Title: Polar metabolites detected in honey bee eggs from a British Columbia apiary in mid-May (negative-mode LC-MS)

Young eggs laid by queens in field colonies in British Columbia were collected in May 2021, pooled ten per tube and frozen on dry ice. After a two-phase extraction, the polar fraction was analysed by reversed-phase LC-MS in negative ion mode, which favours acids, sugar phosphates and nucleotides. Compound names come from database matching.

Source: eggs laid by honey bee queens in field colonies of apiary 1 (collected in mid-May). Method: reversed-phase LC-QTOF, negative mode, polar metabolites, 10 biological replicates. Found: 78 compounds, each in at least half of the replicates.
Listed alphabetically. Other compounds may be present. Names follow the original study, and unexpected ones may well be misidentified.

10-Hydroxydecanoic acid; 12-Hydroxydodecanoic acid; 12-Hydroxystearic acid; 2'-Deoxyinosine 5'-monophosphate; 2-Oxoglutaric acid; 3,4-Dihydroxyphenylethanol; Aminoadipic acid; Aminobutyric acid; Arginine; Asparagine; Aspartic acid; Cellobiose; Citric acid.
CMP; Cytidine; Deoxyguanosine; Dicoumaroylspermidine; Dodecanedioic acid; dTMP; Galactitol; Gentiopicroside; Gluconic acid; Gluconolactone; Glucose; Glucuronic acid; Glucuronolactone.
Glutamic acid; Glutamine; Glutathione; Glutathione disulfide; Glycerol 3-phosphate; GMP; Guanosine; Histidine; Histidylcysteine; Hydroxybenzaldehyde; Hydroxyproline; Hydroxysebacic acid; Hydroxysuberic acid.
IMP; Inosine; Isorhamnetin 3-O-rutinoside; Kaempferol 3-O-sophoroside; LPE 18:1; LPI 16:1; LPS 18:1; Malic acid; Maltotetraose; N-Acetylglucosamine; N-Acetylglutamic acid; NG-Monomethyl-L-arginine; Ornithine.
Orotic acid; Pantothenic acid; Phenylalanine; Phosphoethanolamine; Phosphoric acid; Pseudouridine; Pyroglutamic acid; Quercetin 3-O-vicianoside; Quinic acid; Rutin; Sebacic acid; Sedoheptulose 7-phosphate; Suberic acid.
Succinic acid; Taurine; Tetradecanedioic acid; Thiamine monophosphate; Threonic acid; Threonylisoleucine; Thymidine; Tryptophan; UDP-glucose; UDP-N-acetylgalactosamine; UMP; Uridine; Vanillic acid 4-glucoside.

Medium-chain hydroxy and dicarboxylic fatty acids such as 10-hydroxydecanoic and sebacic acid appear here. These are characteristic of royal jelly, the food workers give queens. Central metabolites such as citrate, malate, 2-oxoglutarate, UDP-sugars and glutathione are also present, along with pollen-derived flavonoid glycosides like rutin.